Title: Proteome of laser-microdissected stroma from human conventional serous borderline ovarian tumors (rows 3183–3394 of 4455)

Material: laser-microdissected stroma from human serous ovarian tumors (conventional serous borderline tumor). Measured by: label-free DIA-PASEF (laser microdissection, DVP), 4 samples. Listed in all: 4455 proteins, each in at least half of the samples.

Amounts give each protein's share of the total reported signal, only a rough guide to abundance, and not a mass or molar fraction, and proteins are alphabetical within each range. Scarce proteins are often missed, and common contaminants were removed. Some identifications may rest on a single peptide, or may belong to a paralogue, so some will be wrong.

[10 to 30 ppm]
Symbol,Protein id
ABCD3,P28288
ACAD8,Q9UKU7
ACTR10,Q9NZ32
AGO3,Q9H9G7
ALG2,Q9H553
ALG5,Q9Y673
ALG6,Q9Y672
AOX1,Q06278
AP1S2,P56377
APIP,Q96GX9
APOBR,Q0VD83
ARHGEF17,Q96PE2
ARL6IP1,Q15041
ARL6IP6,Q8N6S5
ARRB1,P49407
ASL,P04424
ATL1,Q8WXF7
ATP1B3,P54709
ATP5IF1,Q9UII2
ATXN2,Q99700
AUH,Q13825
BAIAP3,O94812
BCAR1,P56945
BCL2L1,Q07817
BET1,O15155
BNIP1,Q12981
BYSL,Q13895
C1RL,Q9NZP8
CA2,P00918
CAPN5,O15484
CCDC93,Q567U6
CD2AP,Q9Y5K6
CD2BP2,O95400
CEACAM6,P40199
CEMIP2,Q9UHN6
CEP170,Q5SW79
CHAMP1,Q96JM3
CHD3,Q12873
CHST14,Q8NCH0
CLIC6,Q96NY7
CLNS1A,P54105
COG4,Q9H9E3
COG8,Q96MW5
CPNE2,Q96FN4
CPSF2,Q9P2I0
CREB1,P16220
CSNK1E,P49674
CST6,Q15828
CSTF1,Q05048
CTTNBP2NL,Q9P2B4
CUL4A,Q13619
DBI,P07108
DCAF7,P61962
DCLK1,O15075
DCTN4,Q9UJW0
DIP2A,Q14689
DNAAF5,Q86Y56
ECI1,P42126
EEF1E1,O43324
EEFSEC,P57772
EIF2AK2,P19525
EMILIN2,Q9BXX0
EML2,O95834
EPS8,Q12929
EPX,P11678
EXOSC2,Q13868
FAHD1,Q6P587
FAM114A2,Q9NRY5
FEN1,P39748
FIS1,Q9Y3D6
FLYWCH2,Q96CP2
GALK2,Q01415
GASK1B,Q6UWH4
GATAD2A,Q86YP4
GATAD2B,Q8WXI9
GCLM,P48507
GGA2,Q9UJY4
GIT1,Q9Y2X7
GJA1,P17302
GLIPR1,P48060
GM2A,P17900
GOLGA8O/GOLGA8N/GOLGA8T/…,A6NCC3
GOLPH3,Q9H4A6
GPLD1,P80108
GRSF1,Q12849
HAAO,P46952
HDHD5,Q9BXW7
HEATR1,Q9H583
HINT2,Q9BX68
HLA-DPA1,P20036
HSPA12B,Q96MM6
HSPB6,O14558
IFT27,Q9BW83
IL16,Q14005
IMPA2,O14732
ITGB4,P16144
KIAA0930,Q6ICG6
KPNA4,O00629
LARP7,Q4G0J3
LARS2,Q15031
LETM1,O95202
LIG3,P49916
LPCAT1,Q8NF37
LRBA,P50851
LRRC40,Q9H9A6
LSM14A,Q8ND56
LSM7,Q9UK45
LYRM4,Q9HD34
LZTFL1,Q9NQ48
MAD1L1,Q9Y6D9
MAMDC2,Q7Z304
MAP2K2,P36507
MAP3K20,Q9NYL2
MAVS,Q7Z434
MGP,P08493
MIOS,Q9NXC5
MRPL15,Q9P015
MT-ND4,P03905
MTX2,O75431
MX1,P20591
MX2,P20592
MYD88,Q99836
MYO1G,B0I1T2
NAPG,Q99747
NCDN,Q9UBB6
NDRG1,Q92597
NDUFAF3,Q9BU61
NDUFAF4,Q9P032
NDUFB5,O43674
NDUFB9,Q9Y6M9
NSDHL,Q15738
NT5C2,P49902
NUBP1,P53384
NUP43,Q8NFH3
NXF1,Q9UBU9
OSBPL9,Q96SU4
OTULIN,Q96BN8
PAM,P19021
PARP14,Q460N5
PARP4,Q9UKK3
PARVG,Q9HBI0
PCYOX1L,Q8NBM8
PI4K2A,Q9BTU6
PIGT,Q969N2
PIR,O00625
PKHD1,P08F94
PKN2,Q16513
PPFIA1,Q13136
PPIL3,Q9H2H8
PPP4C,P60510
PREPL,Q4J6C6
PRKAB1,Q9Y478
PRKACG,P22612
PRMT6,Q96LA8
PRXL2A,Q9BRX8
PSPH,P78330
PTGR2,Q8N8N7
PTP4A1,Q93096
PTTG1IP,P53801
PUM3,Q15397
PWP2,Q15269
QSOX1,O00391
RAB4B,P61018
RAB8A,P61006
RASGRF1,Q13972
RBM42,Q9BTD8
RETREG3,Q86VR2
RPL7L1,Q6DKI1
RRAGA,Q7L523
RTF1,Q92541
S100A1,P23297
SARM1,Q6SZW1
SDC2,P34741
SERPINA7,P05543
SF3B4,Q15427
SHBG,P04278
SLC16A1,P53985
SLC30A7,Q8NEW0
SNF8,Q96H20
SNX4,O95219
SPATA20,Q8TB22
SPINT1,O43278
SS18,Q15532
SSH3,Q8TE77
STAG1,Q8WVM7
STUB1,Q9UNE7
SYMPK,Q92797
TAOK3,Q9H2K8
TBC1D23,Q9NUY8
TBL2,Q9Y4P3
TBL3,Q12788
TERF2IP,Q9NYB0
THOC6,Q86W42
TMED5,Q9Y3A6
TMEM119,Q4V9L6
TMOD1,P28289
TRAPPC8,Q9Y2L5
TRIM21,P19474
TTC13,Q8NBP0
UBE2E1/UBE2E3/UBE2E2,P51965
UBE2L6,O14933
VAV1,P15498
VPS35L,Q7Z3J2
VPS45,Q9NRW7
VPS51,Q9UID3
VPS53,Q5VIR6
WDR43,Q15061
WDR45B,Q5MNZ6
XAB2,Q9HCS7
XRN1,Q8IZH2
ZC3H18,Q86VM9
ZC3H4,Q9UPT8